# Sus scrofa Ribosome binding protein 1 (RRBP1)

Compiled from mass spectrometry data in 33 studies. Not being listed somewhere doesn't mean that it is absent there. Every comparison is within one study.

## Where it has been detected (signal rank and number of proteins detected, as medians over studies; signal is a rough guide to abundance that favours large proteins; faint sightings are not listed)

• pancreas	no. 98 of 6500 (2 studies, 60 to 140)
• anterior pituitary cells	no. 99 of 6400 (1 study)
• endometrium	no. 100 of 5100 (1 study)
• granulosa cells	no. 210 of 3700 (2 studies, 51 to 360)
• jejunum (Sus scrofa domesticus with Porcine epidemic diarrhea virus)	no. 130 of 1300 (1 study)
• liver	no. 240 of 3700 (2 studies, 220 to 250)
• jejunum	no. 160 of 1300 (1 study)
• distal colon	no. 260 of 3200 (1 study)
• airway leukocytes	no. 230 of 2400 (1 study)
• breast	no. 250 of 2200 (1 study)
• ileum	no. 320 of 3300 (1 study)
• stomach fundus	no. 280 of 2400 (1 study)
• jejunum	no. 340 of 3500 (1 study)
• kidney	no. 390 of 3300 (1 study)
• lung lower lobe	no. 380 of 3200 (1 study)
• lung upper lobe	no. 370 of 2900 (1 study)
• pancreatic ductal organoids	no. 640 of 8300 (1 study)
• cecum	no. 440 of 3500 (1 study)
• vocal fold	no. 290 of 1600 (1 study)
• IPEC-J2 cells	no. 340 of 2000 (1 study)
• stomach pylorus	no. 420 of 3000 (1 study)
• duodenum	no. 450 of 3500 (1 study)
• IPEC-J2 cells (Sus scrofa with Salmonella enterica)	no. 400 of 2100 (1 study)
• skeletal muscle	no. 320 of 780 (1 study)
• lung	no. 620 of 2800 (2 studies, 390 to 850)
• proximal colon	no. 760 of 3500 (1 study)
• lung	no. 850 of 4200 (2 studies, 790 to 920)
• small intestine submucosa	no. 510 of 1300 (1 study)
• heart	no. 700 of 2400 (1 study)
• articular cartilage	no. 360 of 520 (1 study)
• peripheral blood mononuclear cells	no. 940 of 2800 (1 study)
• fermented sausage (Sus scrofa with Lactococcus lactis)	no. 820 of 1900 (1 study)
• longissimus dorsi muscle	no. 1500 of 5100 (1 study)
• oocytes	no. 920 of 1700 (1 study)
• artery	no. 1100 of 2100 (1 study)
• skeletal muscle	no. 1800 of 3000 (1 study)
• cerebral cortex	no. 2500 of 4600 (1 study)

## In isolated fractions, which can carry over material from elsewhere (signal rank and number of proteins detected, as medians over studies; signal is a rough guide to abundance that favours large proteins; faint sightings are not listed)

• liver, microsomes	no. 180 of 1800 (1 study)
• liver, microsomes	no. 190 of 1600 (1 study)
• gastric parietal cells, stimulation-associated vesicles	no. 270 of 2400 (1 study)
• gastric parietal cells, tubulovesicles	no. 280 of 2400 (1 study)
• seminal plasma, extracellular vesicles	no. 310 of 1200 (1 study)

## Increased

• Duchenne muscular dystrophy model (DMD exon 52 deletion) vs wild type [skeletal muscle (tibialis cranialis) of 3.5-month-old pigs]: 3.9-fold (n=3)

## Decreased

• 6 months vs 0 months old, small-body Lijiang pigs [longissimus dorsi muscle of small-body Lijiang pigs]: 2.1-fold (n=3)